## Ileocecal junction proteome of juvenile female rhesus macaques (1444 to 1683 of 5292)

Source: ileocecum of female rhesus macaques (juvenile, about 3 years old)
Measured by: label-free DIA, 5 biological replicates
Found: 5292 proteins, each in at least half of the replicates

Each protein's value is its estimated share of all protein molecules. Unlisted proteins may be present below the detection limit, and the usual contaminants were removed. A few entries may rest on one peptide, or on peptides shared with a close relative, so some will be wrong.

| Gene or accession | Protein id | Protein | Amount (ppm) | Found in |
| --- | --- | --- | --- | --- |
| UGGT1 | F7DV55 | UDP-glucose ceramide glucosyltransferase-like 1 | 33 | 5/5 |
| CPT1A | F7GJ40 | Carnitine O-palmitoyltransferase 1, liver isoform | 33 | 5/5 |
| HBQ1 | A0A140TAV0 | Hemoglobin subunit theta 1 | 33 | 5/5 |
| EGK_04008 | G7N7U7 | CCHC-type domain-containing protein | 33 | 5/5 |
| TAPBP | F6TWA1 | Tapasin | 33 | 5/5 |
| ESYT2 | A0A1D5QLN6 | Extended synaptotagmin-2 | 33 | 5/5 |
| PARP1 | H9FQ77 | Poly [ADP-ribose] polymerase | 33 | 5/5 |
| RAB3D | A0A1D5R9N2 | Ras-related protein Rab-3 | 33 | 5/5 |
| FKBP3 | A0A1D5RJL3 | peptidylprolyl isomerase | 33 | 5/5 |
| FAHD1 | H9ESY3 | Oxaloacetate tautomerase FAHD1, mitochondrial | 33 | 5/5 |
| SAMM50 | A0A1D5R0W5 | SAMM50 sorting and assembly machinery component | 33 | 5/5 |
| GMPS | A0A1D5QBQ1 | GMP synthase [glutamine-hydrolyzing] | 33 | 5/5 |
| A0A1D5QS32 | A0A1D5QS32 |  | 32 | 5/5 |
| RARS1 | A0A1D5RFT5 | Arginine--tRNA ligase, cytoplasmic | 32 | 5/5 |
| A0A1D5R9A4 | A0A1D5R9A4 |  | 32 | 5/5 |
| F7HTP1 | F7HTP1 |  | 32 | 5/5 |
| TMEM11 | F6UDS1 | Transmembrane protein 11 | 32 | 5/5 |
| SHMT2 | A0A1D5Q4D6 | Serine hydroxymethyltransferase | 32 | 5/5 |
| PFDN1 | F7FK57 | Prefoldin subunit 1 | 32 | 5/5 |
| FKBP4 | H9ERN7 | peptidylprolyl isomerase | 32 | 5/5 |
| EGK_10578 | G7NNJ2 | Delta(3,5)-Delta(2,4)-dienoyl-CoA isomerase, mitochondrial | 32 | 5/5 |
| NAPA | F6Z997 | Alpha-soluble NSF attachment protein | 32 | 5/5 |
| MAMU-DPA | M9V568 | MHC class II antigen | 32 | 5/5 |
| SNRPA1 | F7H780 | Small nuclear ribonucleoprotein polypeptide A' | 32 | 5/5 |
| A0A1D5Q182 | A0A1D5Q182 |  | 32 | 5/5 |
| USO1 | H9ERT9 | General vesicular transport factor p115 | 32 | 5/5 |
| A0A1D5Q656 | A0A1D5Q656 |  | 32 | 5/5 |
| GMPPB | F7GRE3 | Mannose-1-phosphate guanylyltransferase catalytic subunit beta | 32 | 5/5 |
| LOC715706 | F7GET4 | Schlafen family member 13 | 32 | 4/5 |
| NEK7 | A0A1D5QLT8 | NEK6-subfamily protein kinase | 32 | 5/5 |
| PABPC4 | F6QKA5 | Polyadenylate-binding protein | 32 | 5/5 |
| F6W8T6 | F6W8T6 |  | 32 | 5/5 |
| F6QUD5 | F6QUD5 |  | 32 | 5/5 |
| F6TZC2 | F6TZC2 |  | 32 | 5/5 |
| A0A1D5RID5 | A0A1D5RID5 |  | 32 | 5/5 |
| ARL6IP1 | A0A1D5R3S8 | ARL6 interacting reticulophagy regulator 1 | 32 | 4/5 |
| NAAA | F6V4H4 | N-acylethanolamine-hydrolyzing acid amidase | 32 | 5/5 |
| A0A1D5Q0D8 | A0A1D5Q0D8 |  | 32 | 5/5 |
| CHMP2A | F7HNZ9 | Charged multivesicular body protein 2A | 32 | 5/5 |
| PREP | F6ZLE6 | Prolyl endopeptidase | 32 | 5/5 |
| EGK_01687 | G7MEN0 | 40S ribosomal protein S25 | 32 | 5/5 |
| PTGR2 | A0A1D5QJB2 | Prostaglandin reductase 2 | 32 | 5/5 |
| A0A1D5Q0P6 | A0A1D5Q0P6 |  | 32 | 5/5 |
| CPNE5 | F6TSZ3 | Copine-5 | 31 | 5/5 |
| ATAD2B | F7H0N5 | ATPase family AAA domain containing 2B | 31 | 5/5 |
| SURF4 | F6Z001 | Surfeit locus protein 4 | 31 | 5/5 |
| SRSF6 | H9FYE8 | Serine and arginine rich splicing factor 6 | 31 | 5/5 |
| IMPDH2 | F6VXT4 | Inosine-5'-monophosphate dehydrogenase | 31 | 5/5 |
| GNB4 | F6ZIZ9 | G protein subunit beta 4 | 31 | 5/5 |
| TMEM97 | G7NGI6 | Transmembrane protein 97 | 31 | 5/5 |
| CCDC8 | F7EJD7 | Coiled-coil domain containing 8 | 31 | 4/5 |
| SEC31A | F6WSK8 | Protein transport protein Sec31A | 31 | 5/5 |
| CLTCL1 | F7GQ56 | Clathrin heavy chain | 31 | 5/5 |
| A0A1D5QKX0 | A0A1D5QKX0 |  | 31 | 5/5 |
| POR | A0A1D5Q4C0 | NADPH--cytochrome P450 reductase | 31 | 5/5 |
| IARS1 | F6PZ57 | Isoleucine--tRNA ligase, cytoplasmic | 31 | 5/5 |
| EGK_09942 | G7NLX4 | Perilipin-4 | 31 | 5/5 |
| A0A1D5R6H8 | A0A1D5R6H8 |  | 31 | 5/5 |
| F7GYA0 | F7GYA0 |  | 31 | 5/5 |
| NOP56 | F6R553 | Nucleolar protein 56 | 31 | 5/5 |
| OSTF1 | F7D3T7 | Osteoclast-stimulating factor 1 | 31 | 5/5 |
| EGK_00297 | G7MH59 | Protein RCC2 | 31 | 5/5 |
| CBX1 | F7GRX5 | Chromobox 1 | 31 | 5/5 |
| IDH3B | F6URC2 | Isocitrate dehydrogenase [NAD] subunit, mitochondrial | 31 | 5/5 |
| SEC23A | A0A1D5QES3 | Protein transport protein SEC23 | 31 | 5/5 |
| A0A1D5Q4Y0 | A0A1D5Q4Y0 |  | 31 | 5/5 |
| PDCD10 | F6V3C0 | Programmed cell death 10 | 31 | 5/5 |
| A0A0H4LFN4 | A0A0H4LFN4 | Immunglobulin light chain variable region | 31 | 5/5 |
| PECR | F7DTT0 | Peroxisomal trans-2-enoyl-CoA reductase | 31 | 5/5 |
| A0A1D5QBE1 | A0A1D5QBE1 |  | 31 | 5/5 |
| F7DYN9 | F7DYN9 |  | 31 | 5/5 |
| NIPSNAP1 | H9G114 | Nipsnap homolog 1 | 31 | 5/5 |
| CISD2 | F6URX4 | CDGSH iron-sulfur domain-containing protein 2 | 31 | 5/5 |
| PRKAA1 | F7HR71 | 5'-AMP-activated protein kinase catalytic subunit alpha-1 | 31 | 5/5 |
| IPO7 | F7H1R6 | Importin 7 | 31 | 5/5 |
| AKR1A1 | G7MGP9 | Aldo-keto reductase family 1 member A1 | 31 | 5/5 |
| SAFB2 | A0A1D5R145 | Scaffold attachment factor B2 | 31 | 5/5 |
| CHMP1B | H9EQ92 | Charged multivesicular body protein 1b | 31 | 5/5 |
| MRPL37 | F7H0G3 | Large ribosomal subunit protein mL37 | 31 | 5/5 |
| CLIC5 | F7E2U2 | Chloride intracellular channel protein | 31 | 4/5 |
| LRRN4CL | F6RVC6 | LRRN4 C-terminal like | 31 | 5/5 |
| A0A1D5Q649 | A0A1D5Q649 |  | 31 | 5/5 |
| A0A1D5QGF0 | A0A1D5QGF0 |  | 31 | 5/5 |
| ABCB8 | F6W6S0 | Mitochondrial potassium channel ATP-binding subunit | 31 | 5/5 |
| SEPTIN10 | A0A1D5QPP0 | Septin 10 | 31 | 5/5 |
| APPL1 | A0A1D5QC91 | DCC-interacting protein 13-alpha | 31 | 5/5 |
| NPM1 | F7AWJ2 | Nucleophosmin | 31 | 5/5 |
| PRPF38A | H9EQH0 | Pre-mRNA-splicing factor 38A | 31 | 5/5 |
| A0A1D5QN88 | A0A1D5QN88 |  | 30 | 5/5 |
| F7BA07 | F7BA07 |  | 30 | 5/5 |
| ARL8B | F7F1D7 | ADP-ribosylation factor-like protein 8B | 30 | 5/5 |
| A0A1D5QYN4 | A0A1D5QYN4 |  | 30 | 5/5 |
| A0A1D5RG16 | A0A1D5RG16 |  | 30 | 5/5 |
| EIF3I | H9G180 | Eukaryotic translation initiation factor 3 subunit I | 30 | 5/5 |
| TM9SF4 | F7CJR7 | Transmembrane 9 superfamily member | 30 | 5/5 |
| A0A0H4LVF2 | A0A0H4LVF2 | Immunglobulin light chain variable region | 30 | 5/5 |
| LYZF1 | G7N7L9 | Lysozyme C | 30 | 5/5 |
| ACOT7 | A0A1D5QII6 | palmitoyl-CoA hydrolase | 30 | 5/5 |
| UPF1 | A0A1D5Q6X2 | Regulator of nonsense transcripts 1 | 30 | 5/5 |
| MACROH2A2 | F7GWS8 | Core histone macro-H2A | 30 | 5/5 |
| EGK_10105 | G7NL08 | AP-1 complex subunit mu-2 | 30 | 5/5 |
| F7CKN8 | F7CKN8 |  | 30 | 5/5 |
| A0A1D5QKA9 | A0A1D5QKA9 |  | 30 | 5/5 |
| Mamu-DRB1 | B3KYV5 | MHC class II antigen | 30 | 5/5 |
| PAPSS1 | F7GNZ7 | Bifunctional 3'-phosphoadenosine 5'-phosphosulfate synthase 1 | 30 | 5/5 |
| A0A1D5R6T2 | A0A1D5R6T2 |  | 30 | 5/5 |
| AIMP2 | F7F130 | Aminoacyl tRNA synthase complex-interacting multifunctional protein 2 | 30 | 5/5 |
| A0A1D5QWM5 | A0A1D5QWM5 |  | 30 | 5/5 |
| RAB21 | A0A1D5QIE2 | Ras-related protein Rab-21 | 30 | 5/5 |
| A0A1D5RH63 | A0A1D5RH63 |  | 30 | 5/5 |
| A0A1D5R692 | A0A1D5R692 |  | 30 | 5/5 |
| A0A1D5Q622 | A0A1D5Q622 |  | 30 | 5/5 |
| CA14 | A0A1D5QLF6 | carbonic anhydrase | 30 | 4/5 |
| DRB | Q5WMF3 | MHC class II antigen | 30 | 5/5 |
| PTGFRN | F7CQ58 | Prostaglandin F2 receptor negative regulator | 30 | 5/5 |
| F7GWY2 | F7GWY2 |  | 30 | 5/5 |
| EGK_05904 | G7NBU8 | Large ribosomal subunit protein bL21m | 30 | 5/5 |
| GYG1 | A0A1D5RA91 | glycogenin glucosyltransferase | 30 | 5/5 |
| TMOD1 | A0A1D5RBQ1 | Tropomodulin 1 | 30 | 5/5 |
| TP53RK | G7N4L7 | non-specific serine/threonine protein kinase | 30 | 5/5 |
| PPP3CA | F6Q932 | Serine/threonine-protein phosphatase | 30 | 5/5 |
| EGK_20722 | G7NSF2 | Ku domain-containing protein | 30 | 5/5 |
| EGK_16310 | G7MSG6 | Tubulin beta chain | 30 | 5/5 |
| HPGD | F6U1R8 | 15-hydroxyprostaglandin dehydrogenase [NAD(+)] | 29 | 5/5 |
| USP3 | A0A1D5QIX8 | Ubiquitin carboxyl-terminal hydrolase | 29 | 5/5 |
| A0A1D5QET6 | A0A1D5QET6 |  | 29 | 5/5 |
| LRRC40 | F6T4T3 | Leucine-rich repeat-containing protein 40 | 29 | 5/5 |
| A0A1D5R4W6 | A0A1D5R4W6 |  | 29 | 5/5 |
| PSMB3 | F7EIY0 | Proteasome subunit beta | 29 | 5/5 |
| SMDT1 | F7H5N7 | Essential MCU regulator, mitochondrial | 29 | 5/5 |
| drb1 | A4Q986 | MHC class II antigen | 29 | 5/5 |
| F6Z6Q9 | F6Z6Q9 |  | 29 | 5/5 |
| APOE | I2CYL7 | Apolipoprotein E | 29 | 5/5 |
| NMT1 | A0A1D5QTZ0 | Glycylpeptide N-tetradecanoyltransferase | 29 | 5/5 |
| CLDN3 | F6RQF6 | Claudin | 29 | 5/5 |
| EGK_19726 | G7N256 | SEC24 homolog C, COPII coat complex component | 29 | 5/5 |
| XPC | A0A1D5Q7B2 | p125 | 29 | 4/5 |
| SUPT16H | G7MWS8 | FACT complex subunit | 29 | 5/5 |
| A0A1D5RJ46 | A0A1D5RJ46 |  | 29 | 5/5 |
| ACSS1 | H9ZEF6 | Acetyl-coenzyme A synthetase | 29 | 5/5 |
| A0A1D5RGV4 | A0A1D5RGV4 |  | 29 | 5/5 |
| DBNL | H9FTD9 | Drebrin-like protein | 29 | 5/5 |
| A0A1D5QXN2 | A0A1D5QXN2 |  | 29 | 5/5 |
| ARID4B | H9FVQ7 | AT-rich interactive domain-containing protein 4B | 29 | 5/5 |
| A0A1D5QS34 | A0A1D5QS34 |  | 29 | 5/5 |
| SF3A3 | G7MFY2 | Splicing factor 3A subunit 3 | 29 | 5/5 |
| CD47 | F7A802 | Leukocyte surface antigen CD47 | 29 | 5/5 |
| THBS3 | A0A1D5Q586 | Thrombospondin 3 | 29 | 4/5 |
| BOLA2B | F7EE67 | BolA-like protein 2 | 29 | 5/5 |
| EGK_04130 | G7N5B1 | Thioredoxin reductase 1, cytoplasmic | 29 | 5/5 |
| VAPB | F7ATW4 | VAMP associated protein B and C | 29 | 5/5 |
| STARD9 | F7HKX6 | StAR-related lipid transfer protein 9 | 29 | 5/5 |
| F7H4T4 | F7H4T4 |  | 29 | 5/5 |
| EGK_02851 | G7N3D7 | Ig-like domain-containing protein | 29 | 5/5 |
| F7HPF0 | F7HPF0 |  | 29 | 5/5 |
| PSMD6 | F7GFM2 | 26S proteasome non-ATPase regulatory subunit 6 | 29 | 5/5 |
| AHRR | H9EN72 | Programmed cell death protein 6 | 28 | 5/5 |
| RAB31 | F6U587 | RAB31, member RAS onco family | 28 | 5/5 |
| A0A1D5R7B1 | A0A1D5R7B1 |  | 28 | 5/5 |
| LOC715687 | A0A1D5Q3B0 | Phosphoserine phosphatase | 28 | 5/5 |
| LOC702125 | F7G6G0 | AAA+ ATPase domain-containing protein | 28 | 5/5 |
| AKR7A2 | H9EXG4 | Aflatoxin B1 aldehyde reductase member 2 | 28 | 5/5 |
| DENR | H9G148 | Density-regulated protein | 28 | 5/5 |
| PSMB10 | G7NQ75 | Proteasome subunit beta | 28 | 5/5 |
| F7G8J6 | F7G8J6 |  | 28 | 5/5 |
| C4BPA | F6RNZ2 | C4b-binding protein alpha chain | 28 | 5/5 |
| GET3 | A0A1D5QW63 | Guided entry of tail-anchored proteins factor 3, ATPase | 28 | 5/5 |
| LOC695267 | F7D5Z8 | Supervillin | 28 | 5/5 |
| PIN1 | I2CYP4 | Peptidyl-prolyl cis-trans isomerase | 28 | 5/5 |
| VPS4B | A0A1D5RI68 | vesicle-fusing ATPase | 28 | 5/5 |
| QPRT | A0A1D5RE81 | Nicotinate-nucleotide pyrophosphorylase [carboxylating] | 28 | 5/5 |
| EML4 | A0A1D5RAU7 | Echinoderm microtubule-associated protein-like 4 | 28 | 5/5 |
| HK2 | F6Y855 | Hexokinase-2 | 28 | 5/5 |
| EGK_10732 | G7NMA8 | Translocase of outer mitochondrial membrane 40 | 28 | 5/5 |
| GMPPA | A0A1D5QED6 | Mannose-1-phosphate guanylyltransferase regulatory subunit alpha | 28 | 5/5 |
| LPP | A0A1D5RF40 | LIM domain containing preferred translocation partner in lipoma | 28 | 5/5 |
| TMX4 | F7HDA1 | Thioredoxin related transmembrane protein 4 | 28 | 5/5 |
| ITIH2 | F7A9T8 | Inter-alpha-trypsin inhibitor heavy chain 2 | 28 | 5/5 |
| BTF3L4 | G7MH02 | Transcription factor BTF3 | 28 | 5/5 |
| SRSF11 | F6RMA5 | Serine and arginine rich splicing factor 11 | 28 | 5/5 |
| NUDT5 | A0A1D5Q9Q5 | ADP-sugar pyrophosphatase | 28 | 5/5 |
| PCCA | A0A1D5Q3G9 | Propionyl-CoA carboxylase alpha chain, mitochondrial | 28 | 5/5 |
| MTA2 | I0FWD5 | Metastasis associated 1 family member 2 | 28 | 5/5 |
| TBC1D25 | A0A1D5QI42 | TBC1 domain family member 25 | 28 | 5/5 |
| CCDC185 | F7DX59 | Coiled-coil domain containing 185 | 28 | 5/5 |
| CASP3 | H9G0F5 | Caspase-3 | 28 | 5/5 |
| A0A1D5R6C2 | A0A1D5R6C2 |  | 28 | 5/5 |
| NCAM1 | A0A1D5QJ32 | Neural cell adhesion molecule 1 | 28 | 5/5 |
| LYPLA2 | F7CKM3 | palmitoyl-protein hydrolase | 28 | 5/5 |
| CASP1 | H9F2A6 | Caspase-1 isoform alpha | 28 | 5/5 |
| HINT2 | F7GRL0 | Histidine triad nucleotide binding protein 2 | 28 | 5/5 |
| DTNA | A0A1D5Q0U9 | Dystrobrevin | 28 | 5/5 |
| EGK_03108 | G7N433 | NADH dehydrogenase [ubiquinone] 1 alpha subcomplex subunit 6 | 28 | 5/5 |
| A0A1D5R2G8 | A0A1D5R2G8 |  | 27 | 5/5 |
| HIBADH | F6W2R9 | 3-hydroxyisobutyrate dehydrogenase | 27 | 5/5 |
| FYCO1 | H9FZR8 | FYVE and coiled-coil domain-containing protein 1 | 27 | 5/5 |
| RPS6KA2 | A0A1D5QGV7 | Ribosomal protein S6 kinase | 27 | 5/5 |
| CSPG4 | F7GL19 | Chondroitin sulfate proteoglycan 4 | 27 | 5/5 |
| PPP1R14A | F6XFX8 | Protein phosphatase 1 regulatory subunit 14 | 27 | 4/5 |
| ADISSP | F7HNY8 | Adipose-secreted signaling protein | 27 | 5/5 |
| F7FQN1 | F7FQN1 |  | 27 | 5/5 |
| MRPS23 | F7FWQ8 | Small ribosomal subunit protein mS23 | 27 | 5/5 |
| REEP5 | F6VJ89 | Receptor expression-enhancing protein | 27 | 5/5 |
| MBNL1 | A0A1D5R953 | Muscleblind like splicing regulator 1 | 27 | 5/5 |
| SERPINC1 | A0N066 | Antithrombin-III | 27 | 5/5 |
| C1QC | F7HEL0 | Complement C1q C chain | 27 | 5/5 |
| A0A1D5Q4Q7 | A0A1D5Q4Q7 |  | 27 | 5/5 |
| ERAP1 | A0A1D5Q8U0 | Aminopeptidase | 27 | 5/5 |
| EGK_09938 | G7NLX0 | Endophilin-A2 | 27 | 5/5 |
| RERG | F7BP34 | Ras-related and estrogen-regulated growth inhibitor | 27 | 5/5 |
| HTRA2 | F6UNR7 | Serine protease HTRA2, mitochondrial | 27 | 5/5 |
| SNX9 | A0A1D5QX94 | Sorting nexin | 27 | 5/5 |
| NDUFA11 | H9EXV7 | NADH dehydrogenase [ubiquinone] 1 alpha subcomplex subunit 11 | 27 | 5/5 |
| BZW2 | F7HNR9 | eIF5-mimic protein 1 | 27 | 5/5 |
| PUF60 | F7FN20 | Poly(U)-binding-splicing factor PUF60 | 27 | 5/5 |
| ABI1 | F7C4B0 | Abl interactor 1 | 27 | 5/5 |
| A0A1Z2TI00 | A0A1Z2TI00 | Immunglobulin light chain variable region | 27 | 5/5 |
| COX8A | F6T9S8 | Cytochrome c oxidase subunit 8 | 27 | 4/5 |
| F6WPP9 | F6WPP9 |  | 27 | 5/5 |
| EHHADH | F7GFA8 | Peroxisomal bifunctional enzyme | 27 | 5/5 |
| TARDBP | H9EMX3 | TAR DNA-binding protein 43 | 27 | 5/5 |
| C1QBP | F7HPK9 | Complement component 1 Q subcomponent-binding protein, mitochondrial | 27 | 5/5 |
| CA12 | F7DLJ4 | Carbonic anhydrase | 27 | 5/5 |
| LOC100427967 | A0A1D5R3Y0 | Galectin | 27 | 5/5 |
| EGK_11526 | F7HIK0 | ILEI/PANDER domain-containing protein | 27 | 5/5 |
| A0A1D5RDC1 | A0A1D5RDC1 |  | 27 | 5/5 |
| SPTLC1 | F6VUV6 | Serine palmitoyltransferase 1 | 27 | 5/5 |
| GSTK1 | H9FU45 | Glutathione S-transferase kappa | 27 | 5/5 |
| RPA2 | F7EYD7 | Replication protein A 32 kDa subunit | 27 | 5/5 |
| WASF2 | F7E520 | Wiskott-Aldrich syndrome protein family member | 27 | 5/5 |
| LOC106992427 | G7NC47 | RNA-binding protein 14 | 27 | 5/5 |
| DPP3 | G7NC55 | Dipeptidyl peptidase 3 | 27 | 5/5 |
| DDX6 | H9FQP5 | Probable ATP-dependent RNA helicase DDX6 | 27 | 5/5 |
| DNAJA1 | F7C2X2 | DnaJ homolog subfamily A member 1 | 27 | 5/5 |
| A0A1D5RAI3 | A0A1D5RAI3 |  | 27 | 5/5 |
| COA6 | F6RUZ2 | Cytochrome c oxidase assembly factor 6 homolog | 26 | 5/5 |
| EGK_05830 | G7NBE0 | Mitochondrial glutamate carrier 1 | 26 | 5/5 |
| UBE2O | F7D5M6 | (E3-independent) E2 ubiquitin-conjugating enzyme | 26 | 5/5 |
| ACTR1B | A0A1D5Q1K4 | Actin related protein 1B | 26 | 5/5 |
| GPD2 | A0A1D5RJ98 | Glycerol-3-phosphate dehydrogenase | 26 | 5/5 |